MYLK (Myosin light chain kinase, smooth muscle) in Sus scrofa

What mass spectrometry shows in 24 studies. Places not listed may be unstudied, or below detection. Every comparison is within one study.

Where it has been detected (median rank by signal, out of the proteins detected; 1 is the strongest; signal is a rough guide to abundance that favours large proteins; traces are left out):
artery [rank 42 of 2100 (1 study)]
jejunum (Sus scrofa domesticus with Porcine epidemic diarrhea virus) [rank 93 of 1300 (1 study)]
jejunum [rank 100 of 1300 (1 study)]
lung lower lobe [rank 180 of 3200 (1 study)]
lung upper lobe [rank 180 of 2900 (1 study)]
lung [rank 350 of 4600 (1 study)]
lung [rank 380 of 4200 (2 studies, 270 to 480)]
endometrium [rank 560 of 5100 (1 study)]
skeletal muscle [rank 470 of 3000 (1 study)]
heart [rank 610 of 2400 (1 study)]
duodenum [rank 880 of 3500 (1 study)]
distal colon [rank 880 of 3200 (1 study)]
liver [rank 1100 of 3700 (2 studies, 850 to 1300)]
granulosa cells [rank 1100 of 3700 (2 studies, 460 to 1800)]
kidney [rank 1100 of 3300 (1 study)]
fermented sausage (Sus scrofa with Lactococcus lactis) [rank 840 of 1900 (1 study)]
breast [rank 960 of 2200 (1 study)]
cerebral cortex [rank 1600 of 4600 (1 study)]
left atrium [rank 1800 of 5200 (1 study)]
ileum [rank 1500 of 3300 (1 study)]
right atrium [rank 1900 of 5200 (1 study)]
stomach fundus [rank 1300 of 2400 (1 study)]
right ventricle [rank 2100 of 5000 (1 study)]
left ventricle [rank 2200 of 5000 (1 study)]
airway leukocytes [rank 1600 of 2400 (1 study)]
caudate nucleus [rank 2300 of 5100 (1 study)]
longissimus dorsi muscle [rank 2600 of 5100 (1 study)]
cecum [rank 2400 of 3500 (1 study)]
pancreas [rank 3700 of 6500 (2 studies, 2700 to 4600)]
pituitary gland [rank 4200 of 6400 (1 study)]
pancreatic ductal organoids [rank 5300 of 8300 (1 study)]

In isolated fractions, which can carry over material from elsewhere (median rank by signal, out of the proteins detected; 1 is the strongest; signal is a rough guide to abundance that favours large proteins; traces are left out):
artery, decellularized extracellular matrix [rank 63 of 2400 (1 study)]
stomach, extracellular matrix [rank 88 of 560 (1 study)]
breast, decellularized extracellular matrix [rank 220 of 1300 (1 study)]